Title: Lipids in aerial parts of Arabidopsis thaliana Col-0 (positive-ion LC-MS)

Whole aerial parts of seven-week-old Arabidopsis thaliana Col-0 plants were freeze-dried and milled. Lipids were extracted with methyl tert-butyl ether and methanol. They were separated by reversed-phase liquid chromatography and detected by quadrupole time-of-flight mass spectrometry in positive-ion mode. Annotation used MS-DIAL 4, which covers over a hundred lipid subclasses.

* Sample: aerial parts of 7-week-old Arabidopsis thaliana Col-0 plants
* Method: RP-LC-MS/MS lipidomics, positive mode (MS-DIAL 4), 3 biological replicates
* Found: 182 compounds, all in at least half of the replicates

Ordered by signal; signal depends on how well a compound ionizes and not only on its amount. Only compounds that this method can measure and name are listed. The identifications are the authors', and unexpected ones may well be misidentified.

* PC 16:0_18:2
* PC 16:0_18:3
* MGDG 16:3_18:3
* PC 18:2_18:3
* MGDG 18:3_18:3
* PC 18:1_18:2
* PC 18:2_18:2
* PC 18:3_18:3
* DGDG 18:3_18:3
* PE 16:0_18:2
* TG 20:1_18:2_18:2
* DGDG 16:0_18:3
* MGDG 18:2_18:3
* PE 16:0_18:3
* MGDG 16:2_18:3
* PC 16:0_18:1
* PC 18:1_18:1
* TG 20:1_18:2_18:3
* PE 18:2_18:2
* PE 18:0_18:3
* PG 16:0_18:3
* TG 16:0_20:1_18:2
* DGDG 16:0_18:2
* TG 18:1_18:1_18:2
* TG 16:0_18:2_18:2
* DGDG 16:3_18:3
* PG 16:1_18:2
* TG 18:1_18:2_18:2
* PG 16:1_18:3
* PE 18:2_18:3
* AHexSIS 16:0
* TG 18:2_18:2_18:3
* TG 18:1_20:1_18:2
* TG 18:2_18:3_18:3
* TG 18:1_18:2_18:3
* DG 16:0_18:3
* MGDG 16:0_18:3
* DG 16:0_18:2
* PC 17:0_18:2
* DGDG 18:2_18:3
* TG 16:0_18:2_18:3
* HexCer 18:1;O3/24:1;O
* TG 18:1_18:1_20:1
* PC 16:3_18:3
* DG 18:2_18:2
* MGDG 18:1_18:3
* TG 16:0_18:1_18:2
* TG 20:1_18:3_18:3
* TG 20:1_20:1_18:2
* DG 18:2_18:3
* PE 18:3_18:3
* MGDG 16:1_18:3
* PG 16:0_18:2
* TG 20:1_18:2_20:2
* TG 16:0_18:1_20:1
* TG 16:0_18:3_18:3
* DGDG 16:0_18:1
* PC 16:1_18:3
* AHexSIS 18:3
* TG 22:1_18:2_18:3
* DG 18:3_18:3
* PC 18:0_18:1
* HexCer 18:1;O3/24:0;O
* TG 16:0_18:0_18:2
* AHexSIS 18:2
* TG 16:0_16:0_18:2
* TG 18:3_18:3_18:3
* HexCer 18:1;O3/26:0;O
* HexCer 18:1;O3/16:0;O
* MGDG 16:0_18:1
* PG 16:0_18:1
* PC 16:0_16:3
* PE 18:0_18:2
* PC 32:3
* SQDG 18:3_18:3
* DGDG 18:0_18:3
* TG 18:1_20:1_20:1
* Cer-AP t18:1/24:0+O
* HexCer 18:1;O3/22:0;O
* PE 21:1_21:1
* DG 20:1_18:2
* MGDG 18:1_18:2
* PG 16:0_16:1
* PC 18:2_20:2
* MG 18:3
* SQDG 16:0_18:3
* DGDG 18:1_18:3
* SQDG 16:0_18:2
* AHexSTS 16:0
* AHexCAS 16:0
* TG 20:0_18:1_18:2
* PI 34:2
* Cer 18:1;O2/24:0;O
* TG 16:0_16:0_18:3
* DG 18:1_18:2
* TG 18:0_18:1_20:1
* PC 15:0_18:3
* DGDG 16:2_18:3
* TG 16:0_18:1_18:3
* DG 18:0_18:2
* PE 22:0_18:2
* PC 16:0_16:0
* SQDG 18:2_18:3
* DGDG 16:1_18:3
* PC 18:2_16:3
* TG 22:1_18:2_20:2
* PC 15:0_18:2
* TG 20:1_22:1_18:2
* MGDG 16:1_16:3
* MGDG 16:3_16:3
* PC 20:1_18:2
* DG 20:1_18:3
* TG 22:1_18:3_18:3
* MGDG 16:2_16:3
* AHexSIS 18:0
* PE 24:0_18:3
* DG 16:0_18:1
* HexCer 18:1;O3/26:1;O
* TG 16:0_18:0_18:1
* LPC 16:0
* PE 20:0_18:2
* PE 24:1_18:2
* TG 16:2_18:2_18:3
* AHexCAS 18:2
* AHexSIS 18:1
* DG 18:1_20:1
* Cer-AP t18:1/26:0+O
* TG 24:1_18:2_18:3
* HexCer 18:1;O3/28:0;O
* DGDG 16:0_18:0
* TG 18:2_18:3_20:3
* DG 18:0_18:1
* SISE 19:3
* PC 20:0_18:2
* AHexSTS 18:0
* STSHex
* Cer 18:1;O2/26:0;O
* DGDG 18:0_18:2
* TG 14:0_18:2_18:3
* AHexCAS 18:3
* Phytosphingosine
* TG 14:0_18:3_18:3
* HexCer 18:1;O3/25:1;O
* TG 20:0_18:3_18:3
* TG 14:0_18:2_18:2
* TG 18:2_16:3_18:3
* Cer 18:0;O2/24:0;O
* HexCer 18:1;O3/23:0;O
* HexCer 18:1;O3/25:0;O
* PC 24:0_18:3
* DGDG 17:0_18:3
* Cer-AP t18:0/24:0+O
* AHexSTS 18:3
* MGDG 18:0_18:2
* HexCer 18:1;O3/20:0;O
* SQDG 16:0_16:0
* PE 20:0_18:3
* DGDG 17:2_18:4
* PE 23:0_18:2
* LPC 18:3
* Cer-AP t18:1/22:0+O
* PE 26:0_18:2
* TG 15:0_18:2_18:3
* Cer-AP t18:1/25:0+O
* MGDG 18:3_18:4
* PE 20:1_18:2
* AHexSIS 17:0
* AHexSIS 22:0
* TG 17:0_18:2_18:3
* TG 15:0_18:3_18:3
* PG 18:3_18:4
* PC 40:3
* Cer 17:0;O2/23:0;O
* Cer-AP t18:1/23:0+O
* LPE 18:2
* AHexSTS 18:2
* AHexSIS 24:0
* Cer 18:0;O3/22:0;O
* AHexSTS 22:0
* TG 17:0_18:3_18:3
* AHexSTS 24:0
* Cer 18:0;O3/26:0;O

Phosphatidylcholines, which ionize well in positive mode, share the top ranks with MGDG 16:3_18:3 and MGDG 18:3_18:3. Many triacylglycerols carry eicosenoic acid (20:1), a hallmark of Arabidopsis seed oil, so they may come from seeds in siliques on plants of this age. Signal intensities are not directly comparable between lipid classes.